**CELE_ZC374.2 – Fibronectin type-III domain-containing protein, Caenorhabditis elegans [Q23266]**

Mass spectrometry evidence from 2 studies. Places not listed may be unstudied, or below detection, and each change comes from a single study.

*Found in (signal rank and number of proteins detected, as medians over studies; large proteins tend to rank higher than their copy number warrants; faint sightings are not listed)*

* young adult — no. 2900 of 5200 (2 studies, 2400 to 3400)

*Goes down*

* 1-day-old adult Caenorhabditis elegans wild-type worms | cisplatin (300 ug/ml, 6 h) vs untreated | 1.5× (n=4)
* 1-day-old adult Caenorhabditis elegans sek-1 mutant worms | cisplatin (300 ug/ml, 6 h) vs untreated, in sek-1 mutants | 1.3× (n=4)